## Drosophila melanogaster Sph35 Phenoloxidase-activating factor 2

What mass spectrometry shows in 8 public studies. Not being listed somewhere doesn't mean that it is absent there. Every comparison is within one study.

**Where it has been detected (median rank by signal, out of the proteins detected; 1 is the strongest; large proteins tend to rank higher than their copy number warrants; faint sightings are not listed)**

• prepupa  no. 670 of 6900 (1 study)
• head  no. 830 of 5300 (3 studies, 560 to 1200)
• larva  no. 860 of 5100 (2 studies, 840 to 870)
• flight muscle  no. 1500 of 2200 (1 study)
• testis  no. 2700 of 5700 (1 study)

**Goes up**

• indirect flight muscles of adult Drosophila melanogaster; salm knockdown vs wild type: 4.7× (n=2)

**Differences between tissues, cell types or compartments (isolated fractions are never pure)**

• Drosophila melanogaster; jump muscle vs flight muscle: 1.8× higher (n=2)